## Protein abundance in untreated human MIA PaCa-2 pancreatic cancer cells (rows 1–306 of 5212)

MIA PaCa-2 is a widely used human cell line derived from a pancreatic ductal adenocarcinoma. These cells were grown in standard serum-containing medium and received only the water vehicle, serving as the untreated reference in a study of the antimalarial and autophagy inhibitor hydroxychloroquine. Whole-cell lysates were analysed by label-free mass spectrometry.

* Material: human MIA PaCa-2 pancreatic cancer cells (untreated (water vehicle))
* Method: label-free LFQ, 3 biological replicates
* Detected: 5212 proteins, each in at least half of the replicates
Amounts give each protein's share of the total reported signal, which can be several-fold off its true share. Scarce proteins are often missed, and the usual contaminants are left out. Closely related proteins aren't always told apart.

| Rank | Gene | Abundance (%) |
| --- | --- | --- |
| 1 | ACTG1 | 1 |
| 2 | H3C1/H3-4/H3-5 | 0.94 |
| 3 | TMSB4X | 0.92 |
| 4 | H2AC14/H2AC12/H2AJ/… | 0.89 |
| 5 | H4C1 | 0.79 |
| 6 | VIM | 0.71 |
| 7 | EEF1A1/EEF1A1P5 | 0.7 |
| 8 | H2BC4/H2BC15/H2BC9/… | 0.69 |
| 9 | PKM | 0.64 |
| 10 | GAPDH | 0.61 |
| 11 | NPM1 | 0.61 |
| 12 | ENO1 | 0.61 |
| 13 | ALDOA | 0.58 |
| 14 | HSP90AA1 | 0.58 |
| 15 | HSP90AB1 | 0.58 |
| 16 | TMSB10 | 0.55 |
| 17 | PRDX1 | 0.45 |
| 18 | TPI1 | 0.44 |
| 19 | EEF2 | 0.4 |
| 20 | RPS27A | 0.4 |
| 21 | HSPA8 | 0.39 |
| 22 | PPIA | 0.38 |
| 23 | HSPE1 | 0.37 |
| 24 | LDHA | 0.37 |
| 25 | TUBB4B | 0.36 |
| 26 | TUBA1B/TUBA4A | 0.33 |
| 27 | PFN1 | 0.33 |
| 28 | HSPB1 | 0.33 |
| 29 | YWHAQ | 0.32 |
| 30 | S100A4 | 0.31 |
| 31 | TUBB | 0.3 |
| 32 | ANXA1 | 0.3 |
| 33 | SOD1 | 0.3 |
| 34 | YWHAZ | 0.29 |
| 35 | HSPD1 | 0.29 |
| 36 | CFL1 | 0.28 |
| 37 | HNRNPA2B1 | 0.28 |
| 38 | YWHAE | 0.27 |
| 39 | HSPA9 | 0.26 |
| 40 | ACTB | 0.26 |
| 41 | TUFM | 0.26 |
| 42 | NME2 | 0.26 |
| 43 | ANXA2/ANXA2P2 | 0.26 |
| 44 | H1-2 | 0.26 |
| 45 | EIF4A1 | 0.25 |
| 46 | LGALS1 | 0.24 |
| 47 | TXN | 0.24 |
| 48 | PGK1 | 0.23 |
| 49 | RPS14 | 0.23 |
| 50 | HNRNPK | 0.23 |
| 51 | EZR | 0.22 |
| 52 | PGAM1 | 0.22 |
| 53 | RPL13 | 0.22 |
| 54 | RPS12 | 0.22 |
| 55 | MIF | 0.21 |
| 56 | GPI | 0.21 |
| 57 | HNRNPA1/HNRNPA1L2 | 0.21 |
| 58 | KRT8 | 0.21 |
| 59 | NCL | 0.21 |
| 60 | HMGB1/HMGB1P1 | 0.21 |
| 61 | RPL6 | 0.2 |
| 62 | ACSL4 | 0.2 |
| 63 | MDH2 | 0.2 |
| 64 | RPL29 | 0.2 |
| 65 | RPS7 | 0.2 |
| 66 | HNRNPU | 0.2 |
| 67 | RPS4X | 0.19 |
| 68 | RPL4 | 0.19 |
| 69 | SLC25A6 | 0.19 |
| 70 | RAN | 0.19 |
| 71 | RPLP2 | 0.19 |
| 72 | CALR | 0.18 |
| 73 | NME1 | 0.18 |
| 74 | AHCY | 0.18 |
| 75 | RPL8 | 0.18 |
| 76 | RPLP1 | 0.18 |
| 77 | RPL32 | 0.18 |
| 78 | DBI | 0.18 |
| 79 | RPL15 | 0.18 |
| 80 | ALDH1A1 | 0.17 |
| 81 | RPL23A | 0.17 |
| 82 | TAGLN2 | 0.17 |
| 83 | STIP1 | 0.17 |
| 84 | SERBP1 | 0.17 |
| 85 | RPS3A | 0.17 |
| 86 | H1-5 | 0.17 |
| 87 | RPL7A | 0.16 |
| 88 | MRPL13 | 0.16 |
| 89 | RPL14 | 0.16 |
| 90 | HNRNPA3 | 0.16 |
| 91 | CLTC | 0.16 |
| 92 | SET/SETSIP | 0.16 |
| 93 | ATP5F1B | 0.15 |
| 94 | H2BC21/H2BC3/H2BC17 | 0.15 |
| 95 | HNRNPH1 | 0.15 |
| 96 | CLIC1 | 0.15 |
| 97 | YBX1 | 0.15 |
| 98 | PHB2 | 0.15 |
| 99 | RPS29 | 0.15 |
| 100 | RPL7 | 0.15 |
| 101 | NQO1 | 0.15 |
| 102 | YWHAB | 0.15 |
| 103 | RPSA | 0.15 |
| 104 | PRDX6 | 0.14 |
| 105 | RPL35 | 0.14 |
| 106 | RPL26 | 0.14 |
| 107 | GSTP1 | 0.14 |
| 108 | KRT18 | 0.14 |
| 109 | SUMO2 | 0.14 |
| 110 | RPLP0/RPLP0P6 | 0.14 |
| 111 | TKT | 0.14 |
| 112 | CANX | 0.14 |
| 113 | RPL10 | 0.14 |
| 114 | EIF5A/EIF5AL1 | 0.14 |
| 115 | RPL24 | 0.14 |
| 116 | RPS8 | 0.14 |
| 117 | FASN | 0.14 |
| 118 | SFPQ | 0.14 |
| 119 | RPS18 | 0.14 |
| 120 | PPIB | 0.14 |
| 121 | RPS5 | 0.14 |
| 122 | UBA1 | 0.14 |
| 123 | RPL31 | 0.14 |
| 124 | RPL22 | 0.14 |
| 125 | RPL5 | 0.13 |
| 126 | HSPA5 | 0.13 |
| 127 | TPM2 | 0.13 |
| 128 | FUS | 0.13 |
| 129 | RPS19 | 0.13 |
| 130 | RPL19 | 0.13 |
| 131 | RPS28 | 0.13 |
| 132 | MDH1 | 0.13 |
| 133 | RPS3 | 0.13 |
| 134 | TUBA1A/TUBA3D/TUBA3C/… | 0.13 |
| 135 | MYL6 | 0.13 |
| 136 | HNRNPC | 0.13 |
| 137 | ANP32A | 0.13 |
| 138 | TPT1 | 0.13 |
| 139 | RPL12 | 0.13 |
| 140 | RPS25 | 0.13 |
| 141 | WASHC5 | 0.13 |
| 142 | RPS2 | 0.13 |
| 143 | RPS6 | 0.13 |
| 144 | TUBB2A | 0.13 |
| 145 | EEF1D | 0.12 |
| 146 | S100A6 | 0.12 |
| 147 | RPL18 | 0.12 |
| 148 | RPS9 | 0.12 |
| 149 | TCP1 | 0.12 |
| 150 | HSPA1B/HSPA1A | 0.12 |
| 151 | EEF1G | 0.12 |
| 152 | RPL23 | 0.12 |
| 153 | CCT8 | 0.12 |
| 154 | EEF1A2 | 0.12 |
| 155 | AKR1C1/AKR1C2 | 0.12 |
| 156 | NACA | 0.12 |
| 157 | CD44 | 0.12 |
| 158 | RACK1 | 0.12 |
| 159 | HSPA4 | 0.12 |
| 160 | ACTN4 | 0.12 |
| 161 | GLO1 | 0.12 |
| 162 | HSP90AB2P | 0.12 |
| 163 | RPS26/RPS26P11 | 0.12 |
| 164 | LGALS3 | 0.11 |
| 165 | PCBP2 | 0.11 |
| 166 | RPL30 | 0.11 |
| 167 | RPL3 | 0.11 |
| 168 | RPL35A | 0.11 |
| 169 | RPS20 | 0.11 |
| 170 | CCT4 | 0.11 |
| 171 | HNRNPM | 0.11 |
| 172 | RPL11 | 0.11 |
| 173 | RPL18A | 0.11 |
| 174 | ARF1/ARF3 | 0.11 |
| 175 | RPL38 | 0.11 |
| 176 | CCT3 | 0.11 |
| 177 | P4HB | 0.11 |
| 178 | CCT6A | 0.11 |
| 179 | TBCA | 0.11 |
| 180 | CCT7 | 0.11 |
| 181 | RPL21 | 0.11 |
| 182 | HNRNPD | 0.11 |
| 183 | KPNB1 | 0.11 |
| 184 | RPL10A | 0.11 |
| 185 | RPS15A | 0.11 |
| 186 | RPS15 | 0.11 |
| 187 | GOT2 | 0.11 |
| 188 | GART | 0.11 |
| 189 | PSMA5 | 0.11 |
| 190 | CALM3/CALM2/CALM1 | 0.11 |
| 191 | CEP41 | 0.1 |
| 192 | MAPRE1 | 0.1 |
| 193 | TXNRD1 | 0.1 |
| 194 | YWHAG | 0.1 |
| 195 | RPS16 | 0.1 |
| 196 | PCBP1 | 0.1 |
| 197 | LMNA | 0.1 |
| 198 | PABPC1 | 0.1 |
| 199 | NAP1L4 | 0.1 |
| 200 | PDIA3 | 0.1 |
| 201 | CYCS | 0.1 |
| 202 | S100A11 | 0.1 |
| 203 | TXLNA | 0.1 |
| 204 | RPS17 | 0.1 |
| 205 | PARK7 | 0.1 |
| 206 | HPS6 | 0.1 |
| 207 | VDAC1 | 0.1 |
| 208 | HINT1 | 0.1 |
| 209 | RPS11 | 0.1 |
| 210 | SLC25A5 | 0.099 |
| 211 | ATP5F1A | 0.099 |
| 212 | TPM3 | 0.098 |
| 213 | EIF3I | 0.098 |
| 214 | RPL36A/RPL36AL | 0.098 |
| 215 | RPS27 | 0.098 |
| 216 | PEBP1 | 0.098 |
| 217 | RPS13 | 0.097 |
| 218 | NONO | 0.097 |
| 219 | CSTB | 0.097 |
| 220 | NAMPT | 0.096 |
| 221 | RPL27 | 0.096 |
| 222 | EEF1B2 | 0.096 |
| 223 | RPL28 | 0.095 |
| 224 | ENO2 | 0.094 |
| 225 | ADIRF | 0.092 |
| 226 | RANBP1 | 0.09 |
| 227 | SERPINH1 | 0.09 |
| 228 | DSTN | 0.09 |
| 229 | ST13/ST13P5/ST13P4 | 0.089 |
| 230 | NUDC | 0.089 |
| 231 | HSPH1 | 0.089 |
| 232 | RPS10 | 0.089 |
| 233 | STRAP | 0.089 |
| 234 | PA2G4 | 0.089 |
| 235 | EIF3C/EIF3CL | 0.088 |
| 236 | SLC25A3 | 0.088 |
| 237 | PSMB5 | 0.088 |
| 238 | PTBP1 | 0.087 |
| 239 | PCNA | 0.087 |
| 240 | RBBP4 | 0.087 |
| 241 | HNRNPA0 | 0.087 |
| 242 | PYGB | 0.087 |
| 243 | ARHGDIA | 0.086 |
| 244 | CS | 0.086 |
| 245 | S100A10 | 0.086 |
| 246 | RPL13A | 0.085 |
| 247 | RAB1A | 0.085 |
| 248 | PDIA6 | 0.084 |
| 249 | PGD | 0.084 |
| 250 | RPL17 | 0.083 |
| 251 | STMN1 | 0.083 |
| 252 | FKBP1A | 0.083 |
| 253 | SUB1 | 0.081 |
| 254 | GBE1 | 0.081 |
| 255 | CAP1 | 0.081 |
| 256 | HNRNPL | 0.081 |
| 257 | PDIA4 | 0.081 |
| 258 | CDC42 | 0.081 |
| 259 | PCMT1 | 0.08 |
| 260 | RPL9 | 0.08 |
| 261 | PRKCSH | 0.08 |
| 262 | VCP | 0.08 |
| 263 | RBMX | 0.08 |
| 264 | HMGB2 | 0.08 |
| 265 | C1QBP | 0.079 |
| 266 | ERH | 0.078 |
| 267 | EPRS1 | 0.078 |
| 268 | PRDX2 | 0.078 |
| 269 | RPS21 | 0.078 |
| 270 | DARS1 | 0.077 |
| 271 | DDX5 | 0.077 |
| 272 | SYNCRIP | 0.077 |
| 273 | MSN | 0.077 |
| 274 | ARPC2 | 0.077 |
| 275 | UAP1 | 0.076 |
| 276 | VCL | 0.076 |
| 277 | FBL | 0.076 |
| 278 | RUVBL1 | 0.076 |
| 279 | SRSF3 | 0.076 |
| 280 | OLA1 | 0.075 |
| 281 | UBE2N/UBE2NL | 0.075 |
| 282 | SNRPD2 | 0.075 |
| 283 | NUTF2 | 0.075 |
| 284 | FLNB | 0.075 |
| 285 | RTN4 | 0.075 |
| 286 | GDI2 | 0.074 |
| 287 | AHNAK | 0.074 |
| 288 | PSMD2 | 0.074 |
| 289 | LRRC59 | 0.074 |
| 290 | FKBP3 | 0.074 |
| 291 | PTGES3 | 0.074 |
| 292 | UBE2L3 | 0.073 |
| 293 | RPL39P5/RPL39 | 0.073 |
| 294 | HDGF | 0.073 |
| 295 | TXNDC5 | 0.073 |
| 296 | ILF3 | 0.072 |
| 297 | PSMB1 | 0.072 |
| 298 | CCT2 | 0.072 |
| 299 | TUBB3 | 0.072 |
| 300 | MEX3D | 0.071 |
| 301 | BCAP31 | 0.071 |
| 302 | SSB | 0.071 |
| 303 | RPL36 | 0.071 |
| 304 | TRIM28 | 0.071 |
| 305 | DDX39B | 0.071 |
| 306 | PRDX3 | 0.071 |

The most abundant proteins are typical of a proliferating cultured cell line: cytoplasmic actin, core histones, translation elongation factors, chaperones and glycolytic enzymes such as pyruvate kinase, GAPDH, enolase and aldolase. Vimentin and S100A4 rank high, in keeping with the mesenchymal-like character of this line.